== CD47 (Leukocyte surface antigen CD47) in Homo sapiens (entries 1 to 257 of 1028) ==

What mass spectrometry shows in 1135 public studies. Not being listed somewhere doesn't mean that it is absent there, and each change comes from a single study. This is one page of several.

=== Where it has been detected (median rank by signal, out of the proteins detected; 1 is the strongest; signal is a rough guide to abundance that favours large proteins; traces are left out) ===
* blood [rank 22 of 3400 (1 study)]
* NIH:OVCAR-3 cells [rank 41 of 4900 (1 study)]
* infected red blood cells (Plasmodium falciparum with Homo sapiens) [rank 31 of 1900 (1 study)]
* temporal cortex [rank 51 of 4800 (2 studies, 48 to 54)]
* middle temporal gyrus [rank 110 of 3200 (1 study)]
* brainstem [rank 120 of 4000 (1 study)]
* sensorimotor cortex [rank 120 of 3200 (1 study)]
* myotubes [rank 160 of 4800 (1 study)]
* OVSAHO cells [rank 220 of 5000 (1 study)]
* IMR-90 cells [rank 290 of 7500 (1 study)]
* thoracic aorta [rank 280 of 6800 (1 study)]
* temporal lobe [rank 220 of 3800 (1 study)]
* KURAMOCHI cells [rank 260 of 5100 (1 study)]
* brain [rank 260 of 4700 (5 studies, 130 to 4200)]
* cerebral cortex [rank 270 of 4600 (6 studies, 96 to 340)]
* hippocampus [rank 270 of 4100 (4 studies, 120 to 1300)]
* substantia nigra [rank 250 of 3200 (4 studies, 92 to 650)]
* parietal cortex [rank 270 of 3700 (1 study)]
* temporal artery [rank 290 of 4200 (1 study)]
* KYSE-270 cells [rank 420 of 8300 (1 study)]
* sperm [rank 290 of 4000 (7 studies, 190 to 780)]
* occipital artery [rank 300 of 4200 (1 study)]
* aortic valve [rank 280 of 3800 (1 study)]
* cerebellum [rank 290 of 3700 (5 studies, 88 to 1100)]
* OVCAR-3 cells [rank 420 of 7300 (3 studies, 110 to 2500)]
* valve interstitial cells [rank 420 of 7600 (1 study)]
* occipital cortex [rank 310 of 3800 (1 study)]
* blood neutrophils [rank 300 of 3500 (10 studies, middle half 200 to 800)]
* synovial membrane [rank 430 of 7000 (1 study)]
* CD8+ CAR-T cells [rank 430 of 6400 (1 study)]
* entorhinal cortex [rank 380 of 4800 (1 study)]
* CaOV3 cells [rank 400 of 5000 (1 study)]
* iPSC-derived dopaminergic neurons [rank 540 of 8800 (1 study)]
* CD4+ CAR-T cells [rank 420 of 5100 (1 study)]
* cerebellar cortex [rank 230 of 1500 (1 study)]
* olfactory mucosa [rank 360 of 3300 (1 study)]
* red blood cells [rank 160 of 650 (6 studies, 86 to 220)]
* frontal cortex [rank 380 of 3500 (6 studies, 150 to 1100)]
* Purkinje cells [rank 370 of 3400 (1 study)]
* H441 cells [rank 570 of 7600 (3 studies, 340 to 810)]
* articular chondrocytes [rank 560 of 7200 (1 study)]
* 3D bone model [rank 390 of 3300 (1 study)]
* LPS141 cells [rank 550 of 6600 (1 study)]
* dentate gyrus [rank 480 of 4900 (1 study)]
* SU.86.86 cells [rank 630 of 7900 (1 study)]
* iPSC-derived midbrain dopaminergic neurons [rank 580 of 6800 (2 studies, 430 to 740)]
* feces (microbial community with Homo sapiens) [rank 290 of 1600 (1 study)]
* platelets [rank 420 of 3100 (7 studies, 82 to 920)]
* vertebra [rank 570 of 5700 (1 study)]
* ovary [rank 460 of 3600 (2 studies, 260 to 660)]
* granulosa cells [rank 450 of 3400 (3 studies, 310 to 1100)]
* prefrontal cortex [rank 320 of 1600 (3 studies, 260 to 1100)]
* bronchoalveolar lavage fluid [rank 450 of 3200 (2 studies, 410 to 490)]
* meningioma [rank 380 of 2100 (1 study)]
* gingival crevicular fluid (Homo sapiens with microbial community) [rank 410 of 2500 (1 study)]
* LX-2 cells [rank 710 of 7300 (2 studies, 390 to 1000)]
* CD8+ T cell clones [rank 450 of 2800 (1 study)]
* skin-derived mast cells [rank 540 of 4100 (1 study)]
* mesangial cells [rank 700 of 6800 (1 study)]
* mural thrombus [rank 360 of 1700 (1 study)]
* NB1 cells [rank 800 of 8300 (2 studies, 440 to 1200)]
* BE(2)-C cells [rank 760 of 7400 (1 study)]
* HEL cells [rank 660 of 5500 (1 study)]
* TT cells [rank 820 of 8100 (1 study)]
* T-ALL cells [rank 790 of 7500 (1 study)]
* white matter [rank 460 of 2600 (5 studies, 270 to 1300)]
* SCC-25 cells [rank 540 of 3300 (1 study)]
* adipose tissue mast cells [rank 520 of 3000 (1 study)]
* HCC1937 cells [rank 610 of 4100 (1 study)]
* peripheral blood mononuclear cells [rank 730 of 5900 (5 studies, 440 to 1200)]
* amygdala [rank 400 of 1700 (1 study)]
* CA1 region of hippocampus [rank 700 of 5300 (1 study)]
* iPSC-derived midbrain progenitor cells [rank 810 of 6700 (1 study)]
* AML cells [rank 770 of 6000 (3 studies, 740 to 1500)]
* meninges [rank 520 of 2800 (2 studies, 180 to 860)]
* KGN cells [rank 640 of 4100 (3 studies, 610 to 1600)]
* iPSC-derived astrocytes (Homo sapiens with JC polyomavirus) [rank 870 of 7600 (1 study)]
* A431 cells [rank 800 of 6200 (4 studies, 530 to 1200)]
* B cells [rank 460 of 2000 (1 study)]
* monocyte-derived macrophages [rank 780 of 5700 (7 studies, 380 to 1800)]
* liver metastasis [rank 870 of 7000 (1 study)]
* COR-L24 cells [rank 960 of 8500 (1 study)]
* AMO-1 cells [rank 770 of 5300 (1 study)]
* prostate cancer cells [rank 890 of 7100 (3 studies, 820 to 2200)]
* Calu-3 cells [rank 920 of 7400 (2 studies, 760 to 1100)]
* iPSC-derived astrocytes [rank 890 of 6800 (4 studies, 620 to 1700)]
* HLE-B3 cells [rank 730 of 4600 (1 study)]
* LN-18 cells [rank 520 of 2300 (1 study)]
* circulating osteoprogenitor cells [rank 590 of 2900 (1 study)]
* breast [rank 840 of 5900 (3 studies, 640 to 1800)]
* infrarenal aorta [rank 530 of 2300 (1 study)]
* metastatic pancreatic ductal adenocarcinoma tumor [rank 920 of 7000 (1 study)]
* high-grade glioma [rank 660 of 3500 (2 studies, 340 to 980)]
* SW1463 cells [rank 1000 of 8600 (1 study)]
* microglia [rank 950 of 7200 (1 study)]
* induced neurons [rank 860 of 5900 (5 studies, 360 to 3800)]
* anterior lens capsule [rank 830 of 5500 (1 study)]
* CD4+CCR6+ T cells [rank 800 of 5000 (1 study)]
* placenta barrier model [rank 950 of 7000 (1 study)]
* hippocampal graft (Homo sapiens with Mus musculus) [rank 990 of 7600 (1 study)]
* bile [rank 510 of 2000 (2 studies, 460 to 570)]
* Jurkat cells [rank 910 of 6500 (15 studies, middle half 500 to 1400)]
* bone marrow stromal cells [rank 610 of 2800 (2 studies, 520 to 700)]
* trigeminal ganglion [rank 550 of 2300 (1 study)]
* intermediate monocytes [rank 740 of 4100 (1 study)]
* cerebral thrombus [rank 270 of 530 (1 study)]
* carotid atherosclerotic plaque [rank 640 of 3000 (2 studies, 410 to 870)]
* prostate cancer organoids [rank 980 of 7100 (1 study)]
* BLM cells [rank 1000 of 7700 (1 study)]
* CD4+ T cells [rank 840 of 5200 (4 studies, 760 to 1000)]
* CFPAC-1 cells [rank 540 of 2100 (1 study)]
* iPSC-derived neurons [rank 970 of 6800 (4 studies, 320 to 2000)]
* MKN45 cells [rank 580 of 2400 (1 study)]
* dermal fibroblasts [rank 890 of 5300 (8 studies, middle half 550 to 1100)]
* MEG-01 cells [rank 1000 of 7300 (2 studies, 850 to 1200)]
* skin mast cells [rank 660 of 2900 (1 study)]
* thrombus [rank 520 of 1800 (2 studies, 170 to 880)]
* blood platelets [rank 640 of 2600 (4 studies, 120 to 1800)]
* bone marrow plasma cells [rank 970 of 5900 (1 study)]
* cardiac fibroblasts [rank 790 of 3900 (1 study)]
* head and neck squamous cell carcinoma tumor [rank 1200 of 9200 (1 study)]
* chronic lymphocytic leukemia cells [rank 780 of 3800 (3 studies, 540 to 1200)]
* pelvis [rank 940 of 5400 (1 study)]
* WI-38 cells [rank 640 of 2500 (1 study)]
* HFE145 cells [rank 630 of 2400 (1 study)]
* semen [rank 340 of 720 (1 study)]
* endothelial colony forming cells [rank 1200 of 8300 (1 study)]
* NCI-H1975 cells [rank 1200 of 7900 (1 study)]
* synovial fibroblasts [rank 820 of 4100 (2 studies, 800 to 850)]
* fibroblasts [rank 980 of 5700 (4 studies, 590 to 2800)]
* gingival fibroblasts (Homo sapiens with Human alphaherpesvirus 1) [rank 950 of 5200 (1 study)]
* pericytes (Homo sapiens with Severe acute respiratory syndrome coronavirus 2) [rank 1100 of 6500 (1 study)]
* subplate [rank 380 of 830 (1 study)]
* endometrium [rank 840 of 4000 (1 study)]
* OMM2.5 cells [rank 770 of 3400 (1 study)]
* glioblastoma [rank 930 of 4800 (6 studies, 260 to 2300)]
* cerebellar white matter [rank 400 of 890 (1 study)]
* DAOY cells [rank 1100 of 7000 (1 study)]
* SaOS-2 cells [rank 990 of 5400 (2 studies, 250 to 1700)]
* glomerulus [rank 550 of 1700 (4 studies, 350 to 1200)]
* limbal epithelial stem cells [rank 870 of 4100 (1 study)]
* olfactory bulb [rank 750 of 3000 (2 studies, 76 to 1400)]
* regulatory T cells [rank 760 of 3100 (1 study)]
* intestine [rank 640 of 2200 (1 study)]
* reticulocytes [rank 470 of 1200 (1 study)]
* dorsolateral prefrontal cortex [rank 740 of 2800 (1 study)]
* ES-2 cells [rank 960 of 4800 (1 study)]
* bone marrow reticulocytes [rank 580 of 1700 (1 study)]
* neutrophils [rank 760 of 2900 (5 studies, 410 to 980)]
* SF188 cells [rank 740 of 2800 (1 study)]
* pericytes (Homo sapiens with Human immunodeficiency virus 1 with Severe acute respiratory syndrome coronavirus 2) [rank 1100 of 6500 (1 study)]
* RMG-1 cells [rank 720 of 2500 (1 study)]
* motor cortex [rank 790 of 3000 (1 study)]
* low-grade serous ovarian carcinoma cell lines [rank 1100 of 5500 (1 study)]
* colon goblet cells [rank 1200 of 6800 (1 study)]
* MUTZ-3 cells [rank 920 of 4200 (1 study)]
* SK-MEL-2 cells [rank 1200 of 6600 (1 study)]
* JHOC-5 cells [rank 1200 of 6900 (2 studies, 940 to 1400)]
* differentiated neural progenitor cells [rank 1100 of 5900 (1 study)]
* cancer-associated fibroblasts [rank 1200 of 6700 (2 studies, 910 to 1500)]
* T cells [rank 900 of 3700 (7 studies, 250 to 1600)]
* induced regulatory T cells [rank 870 of 3500 (1 study)]
* CD3+ T cells [rank 820 of 3100 (1 study)]
* hepatic stellate cells [rank 1200 of 6400 (1 study)]
* conventional CD4+ T cells [rank 810 of 3000 (1 study)]
* Panc-1 cells [rank 1200 of 6200 (6 studies, 990 to 3200)]
* ReN-derived astrocytes [rank 710 of 2300 (1 study)]
* BT-549 cells [rank 1200 of 7000 (3 studies, 830 to 2200)]
* bronchial epithelial cells [rank 920 of 3700 (1 study)]
* MDA-MB-415 cells [rank 960 of 4000 (1 study)]
* skull [rank 990 of 4200 (2 studies, 480 to 1500)]
* seminal vesicle [rank 660 of 1800 (1 study)]
* striatum [rank 440 of 840 (1 study)]
* femoral artery [rank 930 of 3600 (1 study)]
* OPM-2 cells [rank 1400 of 8100 (1 study)]
* RPMI-8226 cells [rank 1200 of 6200 (2 studies, 630 to 1800)]
* astrocytes (Homo sapiens with Human immunodeficiency virus 1 with Severe acute respiratory syndrome coronavirus 2) [rank 1200 of 5600 (1 study)]
* Calu-3 cells (Homo sapiens with Severe acute respiratory syndrome coronavirus 2) [rank 1300 of 7400 (3 studies, 770 to 2700)]
* medulla oblongata [rank 840 of 2900 (1 study)]
* bone marrow mesenchymal stromal cells [rank 1100 of 4800 (2 studies, 380 to 1800)]
* epithelium overlying fibroblastic foci [rank 790 of 2500 (1 study)]
* naive B cells [rank 900 of 3300 (2 studies, 500 to 1300)]
* skin tumor [rank 1300 of 6500 (1 study)]
* glomeruli [rank 1000 of 4000 (2 studies, 730 to 1300)]
* brain organoids (Homo sapiens with Oropouche virus) [rank 1200 of 5200 (1 study)]
* astrocytes (Homo sapiens with Severe acute respiratory syndrome coronavirus 2) [rank 1200 of 5600 (1 study)]
* perirhinal cortex [rank 1100 of 4900 (1 study)]
* MCF7 and T47D cells [rank 1400 of 7400 (1 study)]
* KMS-34 cells [rank 1100 of 4700 (1 study)]
* SK-MEL-147 cells [rank 1400 of 8000 (1 study)]
* colorectal tumor [rank 1400 of 7000 (2 studies, 910 to 1800)]
* coronary artery smooth muscle cells [rank 980 of 3600 (2 studies, 710 to 1200)]
* pericytes [rank 1300 of 6500 (1 study)]
* monocytes [rank 890 of 2900 (4 studies, 700 to 2500)]
* bone marrow [rank 1000 of 3800 (2 studies)]
* MCF-7 cells [rank 1100 of 4700 (27 studies, middle half 570 to 1400)]
* H4 cells [rank 1200 of 5100 (1 study)]
* lung adenocarcinoma cells [rank 1400 of 7100 (2 studies, 670 to 2100)]
* U1 cells (Homo sapiens with Human immunodeficiency virus 1) [rank 1300 of 6400 (1 study)]
* glioma stem cells [rank 1500 of 8500 (2 studies, 1400 to 1600)]
* HT-29 cells [rank 1500 of 8300 (4 studies, 900 to 3100)]
* urinary bladder [rank 1100 of 4600 (1 study)]
* intestinal organoid monolayers (Homo sapiens with microbial community) [rank 1300 of 6300 (1 study)]
* AML blasts [rank 1300 of 5800 (2 studies, 830 to 1800)]
* lung [rank 1200 of 4700 (7 studies, 320 to 2900)]
* LOUCY cells [rank 1000 of 3600 (1 study)]
* macrophages [rank 1000 of 3600 (2 studies, 830 to 1200)]
* DKFZ-BT66 cells [rank 1300 of 5700 (1 study)]
* honeycomb cyst airway [rank 1000 of 3500 (1 study)]
* HPAF-II cells [rank 910 of 2700 (3 studies, 880 to 2100)]
* adipose-derived stem cells [rank 970 of 3100 (1 study)]
* outer annulus fibrosus [rank 680 of 1500 (1 study)]
* melanoma [rank 1500 of 7300 (3 studies, 1200 to 2300)]
* CCRF-CEM cells [rank 1100 of 3600 (1 study)]
* MM.1S cells [rank 1300 of 5600 (8 studies, middle half 950 to 2100)]
* drain fluid [rank 680 of 1500 (1 study)]
* iPSC-derived neuronal cells [rank 1600 of 7600 (1 study)]
* skin organoid epidermis [rank 1500 of 7100 (1 study)]
* activated CD4+ T cells [rank 1100 of 3400 (1 study)]
* podocytes [rank 960 of 2900 (1 study)]
* NCI-H23 cells [rank 1400 of 6100 (2 studies, 620 to 2200)]
* patient-derived glioblastoma cells [rank 1100 of 4100 (1 study)]
* alveolar type 2 epithelial cells [rank 920 of 2600 (1 study)]
* AGS cells [rank 1300 of 5300 (3 studies, 990 to 1700)]
* PNT1A cells [rank 1300 of 5300 (1 study)]
* lung tumor [rank 1300 of 5100 (4 studies, 510 to 2200)]
* SK-N-BE(2)-C cells [rank 1300 of 4700 (1 study)]
* OCI-Ly1 cells [rank 1600 of 7900 (1 study)]
* astrocytes [rank 1300 of 4800 (2 studies, 1200 to 1400)]
* epidermal keratinocytes [rank 1100 of 3400 (2 studies, 280 to 1900)]
* iPSC-derived cardioids [rank 1200 of 4600 (1 study)]
* NUGC-4 cells [rank 890 of 2300 (1 study)]
* osteoblasts [rank 1600 of 7100 (1 study)]
* mammary xenograft tumor (Homo sapiens with Mus musculus) [rank 1700 of 8100 (1 study)]
* CD8+ T cells [rank 910 of 2400 (4 studies, 360 to 1000)]
* liver endothelial cells [rank 1700 of 8400 (1 study)]
* leukemic stem/progenitor cells [rank 1700 of 7800 (1 study)]
* neural stem cells [rank 1700 of 8400 (2 studies, 1600 to 1800)]
* cardiac endothelial cells [rank 1700 of 8400 (1 study)]
* CuFi-5 cells [rank 1100 of 3700 (1 study)]
* H1975 cells [rank 1000 of 3000 (1 study)]
* appendix [rank 860 of 2000 (1 study)]
* SKOV3-IP1 cells [rank 1500 of 6300 (1 study)]
* HGEK-16 gingival keratinocytes (Homo sapiens with Aggregatibacter aphrophilus with Aggregatibacter actinomycetemcomitans) [rank 1100 of 3300 (1 study)]
* peripheral blood leukemia cells [rank 1500 of 5600 (3 studies, 1300 to 1700)]
* iPSC-derived microglia [rank 1300 of 4800 (4 studies, 760 to 3100)]
* HGEK-16 gingival keratinocytes (Homo sapiens with Aggregatibacter aphrophilus) [rank 1100 of 3300 (1 study)]
* skin [rank 1100 of 3400 (7 studies, 550 to 1600)]
* HGEK-16 gingival keratinocytes [rank 1100 of 3100 (1 study)]
* MFM223 and MDA-MB-231 cells [rank 1600 of 6900 (1 study)]
* MOLT-4 cells [rank 1400 of 5600 (2 studies, 970 to 1900)]
* pancreatic duct-like organoids [rank 1400 of 5200 (2 studies, 590 to 2200)]
* anus [rank 980 of 2600 (1 study)]
* urine [rank 900 of 2100 (6 studies, 590 to 1700)]
* monocytes (Homo sapiens with Zika virus) [rank 1000 of 2800 (1 study)]
* MV4-11 cells [rank 1600 of 7000 (4 studies, 1300 to 1900)]
* H1299 cells [rank 1700 of 7300 (3 studies, 1300 to 2100)]